## SLU7 Pre-mRNA-splicing factor SLU7, Gallus gallus [A0A1D5P3T3]

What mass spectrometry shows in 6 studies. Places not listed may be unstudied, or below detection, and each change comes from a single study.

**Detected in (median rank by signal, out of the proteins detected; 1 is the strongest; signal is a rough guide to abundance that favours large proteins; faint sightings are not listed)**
  bursa of Fabricius (Gallus gallus with Reticuloendotheliosis virus)  no. 1800 of 5600 (1 study)
  DT40 cells  no. 2300 of 6100 (1 study)
  midbrain  no. 3400 of 5800 (1 study)
  chondrogenic micromass culture  no. 3900 of 5900 (1 study)

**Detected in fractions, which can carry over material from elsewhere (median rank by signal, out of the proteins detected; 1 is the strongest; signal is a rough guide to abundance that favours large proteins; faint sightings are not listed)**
  DT40 cells, chromatin  no. 890 of 4200 (1 study)

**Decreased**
  day 15 vs day 1 of chondrogenic culture, in chondrogenic micromass cultures from chicken embryonic limb bud chondroprogenitor cells: quantified only in Day 1 (n=3)
  day 6 vs day 1 of chondrogenic culture, in chondrogenic micromass cultures from chicken embryonic limb bud chondroprogenitor cells: quantified only in Day 1 (n=3)

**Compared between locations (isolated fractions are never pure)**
  migrasomes (collagen) vs cell body, in Gallus gallus embryo cells: 4.4-fold lower (n=3)
  migrasomes (trypsin) vs cell body, in Gallus gallus embryo cells: 4.7-fold lower (n=2)